# CCH1 Calcium-channel protein CCH1 in Saccharomyces cerevisiae

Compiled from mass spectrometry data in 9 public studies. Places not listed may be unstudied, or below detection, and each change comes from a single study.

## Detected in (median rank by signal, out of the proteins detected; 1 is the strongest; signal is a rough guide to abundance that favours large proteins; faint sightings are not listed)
* cultured cells | no. 2600 of 4200 (5 studies, 2200 to 2800)

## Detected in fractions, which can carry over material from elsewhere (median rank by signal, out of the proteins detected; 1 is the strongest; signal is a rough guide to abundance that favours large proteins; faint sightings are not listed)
* cultured cells, ER membranes, Rtn1 immunoisolation | no. 500 of 2300 (1 study)
* cultured cells, ER membranes, Elo3 immunoisolation | no. 480 of 2100 (1 study)
* cultured cells, carbonate-washed membranes | no. 860 of 2900 (1 study)

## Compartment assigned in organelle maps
* plasma membrane | yeast cells

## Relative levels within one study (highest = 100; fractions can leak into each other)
* fractions of cultured cells: ER membranes, Rtn1 immunoisolation 100, carbonate-washed membranes 36, crude membranes 16, whole 7

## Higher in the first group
* ups1Δ vs wild type — Saccharomyces cerevisiae cells grown in synthetic complete glucose medium — 6.9× (n=4)
* desiccated and rehydrated soluble fraction vs total lysate — clarified lysate of Saccharomyces cerevisiae BY4742 cells from log-phase culture — 1.9× (n=3)

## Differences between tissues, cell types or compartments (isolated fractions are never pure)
* Elo3-isolated ER membranes vs whole cell lysate — Saccharomyces cerevisiae cells expressing Elo3 bait grown in SCD complete medium — 12× higher (n=3)
* Rtn1-isolated ER membranes vs whole cell lysate — Saccharomyces cerevisiae cells expressing Rtn1 bait grown in SCD complete medium — 11× higher (n=3)

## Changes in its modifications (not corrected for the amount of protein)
* S131 phosphorylation (P50077): nitrogen starvation vs exponential growth, wild type — Saccharomyces cerevisiae wild-type cells grown in synthetic dextrose complete medium — 1.8× lower (n=6)
* S132 phosphorylation (P50077): nitrogen starvation vs exponential growth, wild type — Saccharomyces cerevisiae wild-type cells grown in synthetic dextrose complete medium — 1.5× lower (n=6)
* S148 phosphorylation (P50077): starvation vs exponential growth — Saccharomyces cerevisiae BY4741 cells — 2.3× lower (n=2)
* S151 phosphorylation (P50077): nitrogen starvation vs exponential growth, wild type — Saccharomyces cerevisiae wild-type cells grown in synthetic dextrose complete medium — 1.7× higher (n=6)
* S195 phosphorylation (P50077): nitrogen starvation vs exponential growth, wild type — Saccharomyces cerevisiae wild-type cells grown in synthetic dextrose complete medium — 3.2× lower (n=6)
* T1997 phosphorylation (P50077): nitrogen starvation vs exponential growth, wild type — Saccharomyces cerevisiae wild-type cells grown in synthetic dextrose complete medium — 2.6× lower (n=6)